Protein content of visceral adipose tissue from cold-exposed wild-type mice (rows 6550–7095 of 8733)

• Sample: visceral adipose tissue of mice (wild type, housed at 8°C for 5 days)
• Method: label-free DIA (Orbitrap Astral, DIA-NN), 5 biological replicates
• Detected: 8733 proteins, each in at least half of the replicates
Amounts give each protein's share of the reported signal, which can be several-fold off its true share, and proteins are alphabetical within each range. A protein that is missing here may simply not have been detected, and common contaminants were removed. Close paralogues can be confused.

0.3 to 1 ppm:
gene_name	protein_name
Abca8b	ABC-type organic anion transporter ABCA8B
Abcb1b	ATP-dependent translocase ABCB1
Abhd17a	Alpha/beta hydrolase domain-containing protein 17A
Abitram	Protein Abitram
Abl1	Tyrosine-protein kinase ABL1
Acvrl1	Activin receptor type-1-like
Adam8	Disintegrin and metalloproteinase domain-containing protein 8
Adgrg1	Adhesion G-protein coupled receptor G1
Adipor1	Adiponectin receptor protein 1
Adprm	Manganese-dependent ADP-ribose/CDP-alcohol diphosphatase
Afg2b	ATPase family gene 2 protein homolog B
Aftph	Aftiphilin
Agap1	Arf-GAP with GTPase, ANK repeat and PH domain-containing protein 1
Agtr1a	Type-1 angiotensin II receptor A
Akap8l	A-kinase anchor protein 8-like
Anapc10	Anaphase-promoting complex subunit 10
Ankh	Mineralization regulator ANKH
Ankrd13c	Ankyrin repeat domain-containing protein 13C
Ano8	Anoctamin-8
Antxr1	Anthrax toxin receptor 1
Ap4b1	AP-4 complex subunit beta-1
Ap4e1	AP-4 complex subunit epsilon-1
Apobec1	C->U-editing enzyme APOBEC-1
Apoc4	Apolipoprotein C-IV
Aptx	Aprataxin
Arhgap21	Rho GTPase-activating protein 21
Arhgap23	Rho GTPase-activating protein 23
Arhgap24	Rho GTPase-activating protein 24
Arhgef10l	Rho guanine nucleotide exchange factor 10-like protein
Arhgef37	Rho guanine nucleotide exchange factor 37
Arhgef5	Rho guanine nucleotide exchange factor 5
Arl11	ADP-ribosylation factor-like protein 11
Atg10	Ubiquitin-like-conjugating enzyme ATG10
Atg13	Autophagy-related protein 13
Atraid	All-trans retinoic acid-induced differentiation factor
Atxn1	Ataxin-1
B4galt5	Beta-1,4-galactosyltransferase 5
Bbox1	Gamma-butyrobetaine dioxygenase
Bcas2	Pre-mRNA-splicing factor SPF27
Bcl7b	B-cell CLL/lymphoma 7 protein family member B
Bin3	Bridging integrator 3
Bloc1s6	Biogenesis of lysosome-related organelles complex 1 subunit 6
Bmp3	Bone morphogenetic protein 3
Bmpr1a	Bone morphogenetic protein receptor type-1A
Bmpr2	Bone morphogenetic protein receptor type-2
Borcs5	BLOC-1-related complex subunit 5
Brk1	Protein BRICK1
C1galt1	Glycoprotein-N-acetylgalactosamine 3-beta-galactosyltransferase 1
C1galt1c1	C1GALT1-specific chaperone 1
Ca8	Carbonic anhydrase-related protein
Cacul1	CDK2-associated and cullin domain-containing protein 1
Camsap3	Calmodulin-regulated spectrin-associated protein 3
Cbll1	E3 ubiquitin-protein ligase Hakai
Ccdc125	Coiled-coil domain-containing protein 125
Ccdc167	Coiled-coil domain-containing protein 167
Ccnd1	G1/S-specific cyclin-D1
Ccnk	Cyclin-K
Ccnt2	Cyclin-T2
Cd200r1	Cell surface glycoprotein CD200 receptor 1
Cd300a	CMRF35-like molecule 8
Cd40	Tumor necrosis factor receptor superfamily member 5
Cd5	T-cell surface glycoprotein CD5
Cd99l2	CD99 antigen-like protein 2
Cdan1	Codanin-1
Cdc40	Pre-mRNA-processing factor 17
Cdc42ep2	Cdc42 effector protein 2
Cdh2	Cadherin-2
Cdk13	Cyclin-dependent kinase 13
Cdkal1	Threonylcarbamoyladenosine tRNA methylthiotransferase
Cdnf	Cerebral dopamine neurotrophic factor
Cep97	Centrosomal protein of 97 kDa
Ces2a	Pyrethroid hydrolase Ces2a
Champ1	Chromosome alignment-maintaining phosphoprotein 1
Chchd4	Mitochondrial intermembrane space import and assembly protein 40
Chrac1	Chromatin accessibility complex protein 1
Chst14	Carbohydrate sulfotransferase 14
Chst15	Carbohydrate sulfotransferase 15
Cic	Protein capicua homolog
Ckmt1	Creatine kinase U-type, mitochondrial
Cldnd1	Claudin domain-containing protein 1
Clec14a	C-type lectin domain family 14 member A
Clec1a	C-type lectin domain family 1 member A
Clec7a	C-type lectin domain family 7 member A
Cmah	Cytidine monophosphate-N-acetylneuraminic acid hydroxylase
Cnksr3	Connector enhancer of kinase suppressor of ras 3
Cnot4	CCR4-NOT transcription complex subunit 4
Cnot8	CCR4-NOT transcription complex subunit 8
Cnst	Consortin
Coa5	Cytochrome c oxidase assembly factor 5
Commd6	COMM domain-containing protein 6
Coq2	4-hydroxybenzoate polyprenyltransferase, mitochondrial
Cox19	Cytochrome c oxidase assembly protein COX19
Cox4i2	Cytochrome c oxidase subunit 4 isoform 2, mitochondrial
Cpxm1	Probable carboxypeptidase X1
Crb2	Protein crumbs homolog 2
Crmp1	Dihydropyrimidinase-related protein 1
Csf2rb	Cytokine receptor common subunit beta
Cstf2	Cleavage stimulation factor subunit 2
Ctnnal1	Alpha-catulin
Cuedc2	CUE domain-containing protein 2
Cyld	Ubiquitin carboxyl-terminal hydrolase CYLD
Cyp2j5	Cytochrome P450 2J5
Cyp2u1	Cytochrome P450 2U1
Dcaf13	DDB1- and CUL4-associated factor 13
Dcbld2	Discoidin, CUB and LCCL domain-containing protein 2
Dcp1a	mRNA-decapping enzyme 1A
Ddhd1	Phospholipase DDHD1
Ddx10	Probable ATP-dependent RNA helicase DDX10
Ddx47	Probable ATP-dependent RNA helicase DDX47
Ddx56	Probable ATP-dependent RNA helicase DDX56
Def8	Differentially expressed in FDCP 8
Dennd6a	Protein DENND6A
Dgka	Diacylglycerol kinase alpha
Dhx40	Probable ATP-dependent RNA helicase DHX40
Dicer1	Endoribonuclease Dicer
Dlg3	Disks large homolog 3
Dnajb5	DnaJ homolog subfamily B member 5
Dnmbp	Dynamin-binding protein
Dph5	Diphthine methyl ester synthase
Dtnb	Dystrobrevin beta
Dusp12	Dual specificity protein phosphatase 12
Dvl3	Segment polarity protein dishevelled homolog DVL-3
Ear1	Eosinophil cationic protein 1
Ebf3	Transcription factor COE3
Efhd1	EF-hand domain-containing protein D1
Eif2ak4	eIF-2-alpha kinase GCN2
Emg1	Ribosomal RNA small subunit methyltransferase NEP1
Emilin1	EMILIN-1
Enah	Protein enabled homolog
Eno2	Gamma-enolase
Entpd6	Ectonucleoside triphosphate diphosphohydrolase 6
Epb41l5	Band 4.1-like protein 5
Epm2a	Laforin
Eps8l2	Epidermal growth factor receptor kinase substrate 8-like protein 2
Eral1	GTPase Era, mitochondrial
Esrra	Steroid hormone receptor ERR1
Evc	EvC complex member EVC
Exd2	Exonuclease 3'-5' domain-containing protein 2
Ext1	Exostosin-1
Fabp7	Fatty acid-binding protein, brain
Fads2	Acyl-CoA 6-desaturase
Fam241b	Protein FAM241B
Fam32a	Protein FAM32A
Fbxl8	F-box/LRR-repeat protein 8
Fbxo38	F-box only protein 38
Fcgr4	Low affinity immunoglobulin gamma Fc region receptor III-A
Fchsd1	F-BAR and double SH3 domains protein 1
Fem1aa	Protein fem-1 homolog A-A
Ffar2	Free fatty acid receptor 2
Fhl5	Four and a half LIM domains protein 5
Fkbpl	FK506-binding protein-like
Fkrp	Ribitol 5-phosphate transferase FKRP
Fst	Follistatin
Fuca2	Plasma alpha-L-fucosidase
Fyttd1	UAP56-interacting factor
Gabpb1	GA-binding protein subunit beta-1
Galnt10	Polypeptide N-acetylgalactosaminyltransferase 10
Galnt16	Polypeptide N-acetylgalactosaminyltransferase 16
Gemin2	Gem-associated protein 2
Gid4	Glucose-induced degradation protein 4 homolog
Gimap5	GTPase IMAP family member 5
Gipc2	PDZ domain-containing protein GIPC2
Gls2	Glutaminase liver isoform, mitochondrial
Glt8d2	Glycosyltransferase 8 domain-containing protein 2
Gnptg	N-acetylglucosamine-1-phosphotransferase subunit gamma
Gpalpp1	GPALPP motifs-containing protein 1
Gpsm1	G-protein-signaling modulator 1
Gramd1a	Protein Aster-A
Gramd2b	GRAM domain-containing protein 2B
Gtpbp10	GTP-binding protein 10
H2-T23	H-2 class I histocompatibility antigen, D-37 alpha chain
Hat1	Histone acetyltransferase type B catalytic subunit
Hcfc2	Host cell factor 2
Hck	Tyrosine-protein kinase HCK
Hdac8	Histone deacetylase 8
Helb	DNA helicase B
Herc2	E3 ubiquitin-protein ligase HERC2
Hexim1	Protein HEXIM1
Hic1	Hypermethylated in cancer 1 protein
Hipk2	Homeodomain-interacting protein kinase 2
Hivep2	Transcription factor HIVEP2
Hook1	Protein Hook homolog 1
Hook2	Protein Hook homolog 2
Hs6st1	Heparan-sulfate 6-O-sulfotransferase 1
Hsd3b7	3 beta-hydroxysteroid dehydrogenase type 7
Hspb6	Heat shock protein beta-6
Hspbap1	HSPB1-associated protein 1
Hvcn1	Voltage-gated hydrogen channel 1
Iap	IgE-binding protein
Ifit2	Interferon-induced protein with tetratricopeptide repeats 2
Ifitm2	Interferon-induced transmembrane protein 2
Ifrd2	Interferon-related developmental regulator 2
Ikzf1	DNA-binding protein Ikaros
Immp1l	Mitochondrial inner membrane protease subunit 1
Imp3	U3 small nucleolar ribonucleoprotein protein IMP3
Ints10	Integrator complex subunit 10
Ints15	Integrator complex subunit 15
Ints2	Integrator complex subunit 2
Iqsec2	IQ motif and SEC7 domain-containing protein 2
Irag1	Inositol 1,4,5-triphosphate receptor associated 1
Irs1	Insulin receptor substrate 1
Isg20	Interferon-stimulated gene 20 kDa protein
Itga11	Integrin alpha-11
Itga2	Integrin alpha-2
Itga2b	Integrin alpha-IIb
Itgad	Integrin alpha-D
Itgb1bp1	Integrin beta-1-binding protein 1
Itgb7	Integrin beta-7
Itpka	Inositol-trisphosphate 3-kinase A
Jmjd8	JmjC domain-containing protein 8
Jph1	Junctophilin-1
Kat8	Histone acetyltransferase KAT8
Katnb1	Katanin p80 WD40 repeat-containing subunit B1
Kct2	Keratinocyte-associated transmembrane protein 2
Kdm5a	Lysine-specific demethylase 5A
Keg1	Glycine N-acyltransferase-like protein Keg1
Kit	Mast/stem cell growth factor receptor Kit
Klb	Beta-klotho
Klhl42	Kelch-like protein 42
L1cam	Neural cell adhesion molecule L1
Lama3	Laminin subunit alpha-3
Lcp2	Lymphocyte cytosolic protein 2
Lilrb4a	Leukocyte immunoglobulin-like receptor subfamily B member 4A
Llgl2	LLGL scribble cell polarity complex component 2
Lmbrd2	G-protein coupled receptor-associated protein LMBRD2
Loxl3	Lysyl oxidase homolog 3
Lrrc1	Leucine-rich repeat-containing protein 1
Lrrc17	Leucine-rich repeat-containing protein 17
Lrrc32	Transforming growth factor beta activator LRRC32
Lrrc41	Leucine-rich repeat-containing protein 41
Lsm14b	Protein LSM14 homolog B
Ly75	Lymphocyte antigen 75
Lyrm1	LYR motif-containing protein 1
Lyve1	Lymphatic vessel endothelial hyaluronic acid receptor 1
Lztr1	Leucine-zipper-like transcriptional regulator 1
Lzts2	Leucine zipper putative tumor suppressor 2
Mafk	Transcription factor MafK
Map2k5	Dual specificity mitogen-activated protein kinase kinase 5
Map2k7	Dual specificity mitogen-activated protein kinase kinase 7
Mapk7	Mitogen-activated protein kinase 7
Mapkapk3	MAP kinase-activated protein kinase 3
Marcksl1	MARCKS-related protein
Masp1	Mannan-binding lectin serine protease 1
Mast2	Microtubule-associated serine/threonine-protein kinase 2
Matk	Megakaryocyte-associated tyrosine-protein kinase
Mcub	Calcium uniporter regulatory subunit MCUb, mitochondrial
Mdc1	Mediator of DNA damage checkpoint protein 1
Mef2d	Myocyte-specific enhancer factor 2D
Men1	Menin
Metap1d	Methionine aminopeptidase 1D, mitochondrial
Mettl14	N(6)-adenosine-methyltransferase non-catalytic subunit METTL14
Mettl16	RNA N(6)-adenosine-methyltransferase METTL16
Mettl2	tRNA N(3)-cytidine methyltransferase METTL2
Mettl21A	Protein N-lysine methyltransferase METTL21A
Mettl5	rRNA N(6)-adenosine-methyltransferase METTL5
Mgat4b	Alpha-1,3-mannosyl-glycoprotein 4-beta-N-acetylglucosaminyltransferase B
Mgat5	Alpha-1,6-mannosylglycoprotein 6-beta-N-acetylglucosaminyltransferase A
Mgrn1	E3 ubiquitin-protein ligase MGRN1
Micall1	MICAL-like protein 1
Mkln1	Muskelin
Mknk1	MAP kinase-interacting serine/threonine-protein kinase 1
Mknk2	MAP kinase-interacting serine/threonine-protein kinase 2
Mlxipl	Carbohydrate-responsive element-binding protein
Mmp14	Matrix metalloproteinase-14
Mmp23	Matrix metalloproteinase-23
Mmp3	Stromelysin-1
Morf4l1	Mortality factor 4-like protein 1
Mospd3	Motile sperm domain-containing protein 3
Mrm3	rRNA methyltransferase 3, mitochondrial
Mrpl34	Large ribosomal subunit protein bL34m
Mrpl42	Large ribosomal subunit protein mL42
Mrpl52	Large ribosomal subunit protein mL52
Mrps18a	Large ribosomal subunit protein mL66
Ms4a1	B-lymphocyte antigen CD20
Mtrf1l	Peptide chain release factor 1-like, mitochondrial
Mup3	Major urinary protein 3
Mvb12b	Multivesicular body subunit 12B
Naa16	N-alpha-acetyltransferase 16, NatA auxiliary subunit
Ncapg2	Condensin-2 complex subunit G2
Ncoa1	Nuclear receptor coactivator 1
Ncoa7	Nuclear receptor coactivator 7
Ndn	Necdin
Nectin1	Nectin-1
Nek1	Serine/threonine-protein kinase Nek1
Nelfe	Negative elongation factor E
Neurl4	Neuralized-like protein 4
Nfix	Nuclear factor 1 X-type
Ngdn	Neuroguidin
Ngp	Neutrophilic granule protein
Nhej1	Non-homologous end-joining factor 1
Nip7	60S ribosome subunit biogenesis protein NIP7 homolog
Nkiras1	NF-kappa-B inhibitor-interacting Ras-like protein 1
Nlrc4	NLR family CARD domain-containing protein 4
Nme4	Nucleoside diphosphate kinase, mitochondrial
Nol9	Polynucleotide 5'-hydroxyl-kinase NOL9
Nop16	Nucleolar protein 16
Nop9	Nucleolar protein 9
Notch4	Neurogenic locus notch homolog protein 4
Nprl3	GATOR1 complex protein NPRL3
Nr2c2ap	Nuclear receptor 2C2-associated protein
Nrcam	Neuronal cell adhesion molecule
Nsmce1	Non-structural maintenance of chromosomes element 1 homolog
Nt5dc3	5'-nucleotidase domain-containing protein 3
Ntaq1	Protein N-terminal glutamine amidohydrolase
Ntrk3	NT-3 growth factor receptor
Nubp1	Cytosolic Fe-S cluster assembly factor NUBP1
Obsl1	Obscurin-like protein 1
Ociad2	OCIA domain-containing protein 2
Ogfod1	Prolyl 3-hydroxylase OGFOD1
Ostm1	Osteopetrosis-associated transmembrane protein 1
P3h2	Prolyl 3-hydroxylase 2
P3h3	Prolyl 3-hydroxylase 3
P3h4	Endoplasmic reticulum protein SC65
Pacc1	Proton-activated chloride channel
Pak4	Serine/threonine-protein kinase PAK 4
Pamr1	Inactive serine protease PAMR1
Pank3	Pantothenate kinase 3
Paxbp1	PAX3- and PAX7-binding protein 1
Pbk	Lymphokine-activated killer T-cell-originated protein kinase
Pcdhga4	Protocadherin gamma-A4
Pcf11	Pre-mRNA cleavage complex 2 protein Pcf11
Pde5a	cGMP-specific 3',5'-cyclic phosphodiesterase
Pde7a	High affinity 3',5'-cyclic-AMP phosphodiesterase 7A
Pdlim2	PDZ and LIM domain protein 2
Pdrg1	p53 and DNA damage-regulated protein 1
Pdss1	All trans-polyprenyl-diphosphate synthase PDSS1
Peg10	Retrotransposon-derived protein PEG10
Phf8	Histone lysine demethylase PHF8
Phkg1	Phosphorylase b kinase gamma catalytic chain, skeletal muscle/heart isoform
Phldb2	Pleckstrin homology-like domain family B member 2
Pias4	E3 SUMO-protein ligase PIAS4
Pigh	Phosphatidylinositol N-acetylglucosaminyltransferase subunit H
Pigl	N-acetylglucosaminyl-phosphatidylinositol de-N-acetylase
Pign	GPI ethanolamine phosphate transferase 1
Pigo	GPI ethanolamine phosphate transferase 3, catalytic subunit
Pigp	Phosphatidylinositol N-acetylglucosaminyltransferase subunit P
Pigx	GPI alpha-1,4-mannosyltransferase I, stabilizing subunit
Pik3r6	Phosphoinositide 3-kinase regulatory subunit 6
Plat	Tissue-type plasminogen activator
Plau	Urokinase-type plasminogen activator
Plce1	1-phosphatidylinositol 4,5-bisphosphate phosphodiesterase epsilon-1
Pnisr	Arginine/serine-rich protein PNISR
Pold2	DNA polymerase delta subunit 2
Polg2	DNA polymerase subunit gamma-2
Polr1a	DNA-directed RNA polymerase I subunit RPA1
Polr2i	DNA-directed RNA polymerase II subunit RPB9
Polr3d	DNA-directed RNA polymerase III subunit RPC4
Polr3gl	DNA-directed RNA polymerase III subunit RPC7-like
Polrmt	DNA-directed RNA polymerase, mitochondrial
Ppcdc	Phosphopantothenoylcysteine decarboxylase
Ppm1k	Protein phosphatase Mn(2+)-dependent 1K
Ppm1l	Protein phosphatase 1L
Ppm1m	Protein phosphatase 1M
Ppp1r16a	Protein phosphatase 1 regulatory subunit 16A
Prag1	Inactive tyrosine-protein kinase PRAG1
Prelid3b	PRELI domain containing protein 3B
Prg2	Bone marrow proteoglycan
Prim1	DNA primase small subunit
Prkx	cAMP-dependent protein kinase catalytic subunit PRKX
Prpf38a	Pre-mRNA-splicing factor 38A
Psd3	PH and SEC7 domain-containing protein 3
Psme3ip1	PSME3-interacting protein
Pstk	L-seryl-tRNA(Sec) kinase
Pstpip2	Proline-serine-threonine phosphatase-interacting protein 2
Ptges3l	Putative protein PTGES3L
Ptk7	Inactive tyrosine-protein kinase 7
Ptpn4	Tyrosine-protein phosphatase non-receptor type 4
Ptpn7	Tyrosine-protein phosphatase non-receptor type 7
Ptpro	Receptor-type tyrosine-protein phosphatase O
Q8BGN9	Required for drug-induced death protein 1
Q8K039	Uncharacterized protein KIAA1143 homolog
Q9D7E4	UPF0449 protein C19orf25 homolog
Qtrt2	Queuine tRNA-ribosyltransferase accessory subunit 2
R3hcc1	R3H and coiled-coil domain-containing protein 1
Rab27a	Ras-related protein Rab-27A
Rab9b	Ras-related protein Rab-9B
Rapgef3	Rap guanine nucleotide exchange factor 3
Rbfa	Putative ribosome-binding factor A, mitochondrial
Rbm15b	Putative RNA-binding protein 15B
Rbm4	RNA-binding protein 4
Rcbtb1	RCC1 and BTB domain-containing protein 1
Rdh10	Retinol dehydrogenase 10
Rex1bd	Required for excision 1-B domain-containing protein
Rexo4	RNA exonuclease 4
Rgl3	Ral guanine nucleotide dissociation stimulator-like 3
Rgma	Repulsive guidance molecule A
Rin2	Ras and Rab interactor 2
Rlig1	RNA ligase 1
Rnase2b	Ribonuclease 2B
Rnf11	RING finger protein 11
Rnf146	E3 ubiquitin-protein ligase RNF146
Rnf25	E3 ubiquitin-protein ligase RNF25
Rpain	RPA-interacting protein
Rpf2	Ribosome production factor 2 homolog
Rpl7l1	Large ribosomal subunit protein uL30-like 1
Rprd2	Regulation of nuclear pre-mRNA domain-containing protein 2
Rps6kc1	Ribosomal protein S6 kinase delta-1
Rpusd4	Pseudouridylate synthase RPUSD4, mitochondrial
Rrp12	RRP12-like protein
Rtf2	Replication termination factor 2
Rttn	Rotatin
Rubcn	Run domain Beclin-1-interacting and cysteine-rich domain-containing protein
Rwdd4	RWD domain-containing protein 4
Saa3	Serum amyloid A-3 protein
Sash3	SAM and SH3 domain-containing protein 3
Sbno1	Protein strawberry notch homolog 1
Scyl3	Protein-associating with the carboxyl-terminal domain of ezrin
Sdc4	Syndecan-4
Sdf4	45 kDa calcium-binding protein
Selp	P-selectin
Serac1	Protein SERAC1
Serpinb2	Plasminogen activator inhibitor 2, macrophage
Serpine1	Plasminogen activator inhibitor 1
Sgk3	Serine/threonine-protein kinase Sgk3
Sh3bp4	SH3 domain-binding protein 4
Sh3bp5	SH3 domain-binding protein 5
Shb	SH2 domain-containing adapter protein B
Siae	Sialate O-acetylesterase
Sigirr	Single Ig IL-1-related receptor
Sirt4	NAD-dependent protein lipoamidase sirtuin-4, mitochondrial
Skap2	Src kinase-associated phosphoprotein 2
Slc17a5	Sialin
Slc23a2	Solute carrier family 23 member 2
Slc25a31	ADP/ATP translocase 4
Slc25a40	Mitochondrial glutathione transporter SLC25A40
Slc2a13	Proton myo-inositol cotransporter
Slc2a3	Solute carrier family 2, facilitated glucose transporter member 3
Slc30a5	Proton-coupled zinc antiporter SLC30A5
Slc35c1	GDP-fucose transporter 1
Slc39a13	Zinc transporter ZIP13
Slc44a3	Choline transporter-like protein 3
Slc49a3	Solute carrier family 49 member A3
Slc7a5	Large neutral amino acids transporter small subunit 1
Slc9a8	Sodium/hydrogen exchanger 8
Slx9	Ribosome biogenesis protein SLX9 homolog
Smad1	Mothers against decapentaplegic homolog 1
Smarcd1	SWI/SNF-related matrix-associated actin-dependent regulator of chromatin subfamily D member 1
Smc5	Structural maintenance of chromosomes protein 5
Smg9	Nonsense-mediated mRNA decay factor SMG9
Snx10	Sorting nexin-10
Sp3	Transcription factor Sp3
Spin1	Spindlin-1
Sppl2b	Signal peptide peptidase-like 2B
Spsb2	SPRY domain-containing SOCS box protein 2
Sqle	Squalene monooxygenase
Srbd1	S1 RNA-binding domain-containing protein 1
Srebf1	Sterol regulatory element-binding protein 1
Srek1	Splicing regulatory glutamine/lysine-rich protein 1
Srpx2	Sushi repeat-containing protein SRPX2
Ssbp3	Single-stranded DNA-binding protein 3
Ssh1	Protein phosphatase Slingshot homolog 1
Stard13	StAR-related lipid transfer protein 13
Stard3nl	STARD3 N-terminal-like protein
Sult1d1	Sulfotransferase 1 family member D1
Surf6	Surfeit locus protein 6
Svip	Small VCP/p97-interacting protein
Tab3	TGF-beta-activated kinase 1 and MAP3K7-binding protein 3
Taf11	Transcription initiation factor TFIID subunit 11
Taf2	Transcription initiation factor TFIID subunit 2
Taf6	Transcription initiation factor TFIID subunit 6
Taf9	Transcription initiation factor TFIID subunit 9
Taok2	Serine/threonine-protein kinase TAO2
Tars3	Threonine--tRNA ligase 2, cytoplasmic
Tbc1d24	TBC1 domain family member 24
Tbkbp1	TANK-binding kinase 1-binding protein 1
Tead1	Transcriptional enhancer factor TEF-1
Tec	Tyrosine-protein kinase Tec
Telo2	Telomere length regulation protein TEL2 homolog
Tent5a	Terminal nucleotidyltransferase 5A
Tfb1m	Dimethyladenosine transferase 1, mitochondrial
Tgfb1	Transforming growth factor beta-1 proprotein
Tie1	Tyrosine-protein kinase receptor Tie-1
Tjap1	Tight junction-associated protein 1
Tm2d2	TM2 domain-containing protein 2
Tm7sf2	Delta(14)-sterol reductase TM7SF2
Tmem131	Transmembrane protein 131
Tmem161b	Transmembrane protein 161B
Tmem176b	Transmembrane protein 176B
Tmem18	Transmembrane protein 18
Tmem62	Transmembrane protein 62
Tmem68	DGAT1/2-independent enzyme synthesizing storage lipids
Tmem97	Sigma intracellular receptor 2
Tnfaip2	Tumor necrosis factor alpha-induced protein 2
Tnip1	TNFAIP3-interacting protein 1
Tnk2	Activated CDC42 kinase 1
Tnrc6c	Trinucleotide repeat-containing gene 6C protein
Tpcn2	Two pore channel protein 2
Tpgs1	Tubulin polyglutamylase complex subunit 1
Traf6	TNF receptor-associated factor 6
Trak1	Trafficking kinesin-binding protein 1
Trem2	Triggering receptor expressed on myeloid cells 2
Trim12a	Tripartite motif-containing protein 12A
Trim33	E3 ubiquitin-protein ligase TRIM33
Trim34a	E3 ubiquitin-protein ligase TRIM34A
Trmt1l	tRNA (guanine(27)-N(2))-dimethyltransferase
Trmt61a	tRNA (adenine(58)-N(1))-methyltransferase catalytic subunit TRMT61A
Trps1	Zinc finger transcription factor Trps1
Tsen34	tRNA-splicing endonuclease subunit Sen34
Tspan13	Tetraspanin-13
Tspan8	Tetraspanin-8
Tssc4	U5 small nuclear ribonucleoprotein TSSC4
Ttc21b	Tetratricopeptide repeat protein 21B
Tusc2	Tumor suppressor candidate 2
Tut4	Terminal uridylyltransferase 4
Ubash3b	Ubiquitin-associated and SH3 domain-containing protein B
Ube2a	Ubiquitin-conjugating enzyme E2 A
Ube2g2	Ubiquitin-conjugating enzyme E2 G2
Ube2j2	Ubiquitin-conjugating enzyme E2 J2
Ubl3	Ubiquitin-like protein 3
Ubl7	Ubiquitin-like protein 7
Ubxn8	UBX domain-containing protein 8
Ugt1a1	UDP-glucuronosyltransferase 1A1
Ugt2a3	UDP-glucuronosyltransferase 2A3
Uhrf2	E3 ubiquitin-protein ligase UHRF2
Uimc1	BRCA1-A complex subunit RAP80
Ulk1	Serine/threonine-protein kinase ULK1
Ulk2	Serine/threonine-protein kinase ULK2
Urah	5-hydroxyisourate hydrolase
Usf2	Upstream stimulatory factor 2
Usp34	Ubiquitin carboxyl-terminal hydrolase 34
Utp20	Small subunit processome component 20 homolog
Uxt	Protein UXT
Vamp4	Vesicle-associated membrane protein 4
Vegfd	Vascular endothelial growth factor D
Vhl	von Hippel-Lindau disease tumor suppressor
Vill	Villin-like protein
Vnn3	Vascular non-inflammatory molecule 3
Wdr3	WD repeat-containing protein 3
Wdr70	WD repeat-containing protein 70
Wdr74	WD repeat-containing protein 74
Wipf3	WAS/WASL-interacting protein family member 3
Wiz	Protein Wiz
Wnt5a	Protein Wnt-5a
Wrnip1	ATPase WRNIP1
Xiap	E3 ubiquitin-protein ligase XIAP
Xrcc1	DNA repair protein XRCC1
Ybx2	Y-box-binding protein 2
Yod1	Ubiquitin thioesterase OTU1
Zc3h12a	Endoribonuclease ZC3H12A
Zc3h14	Zinc finger CCCH domain-containing protein 14
Zcchc8	Zinc finger CCHC domain-containing protein 8
Zfp36l1	mRNA decay activator protein ZFP36L1
Zmat2	Zinc finger matrin-type protein 2
Zmym4	Zinc finger MYM-type protein 4
Znf385a	Zinc finger protein 385A
Znf706	Zinc finger protein 706